== LOC107925844 – Probable fructokinase-5, Gossypium hirsutum ==

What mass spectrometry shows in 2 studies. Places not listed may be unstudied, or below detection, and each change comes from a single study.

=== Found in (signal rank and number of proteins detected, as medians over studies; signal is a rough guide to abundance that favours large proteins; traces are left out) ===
* pollen, binucleate microspore stage; rank 8 of 4500 (1 study)
* mature pollen; rank 8 of 4400 (1 study)
* pollen; rank 68 of 810 (1 study)
* anther; rank 880 of 3100 (1 study)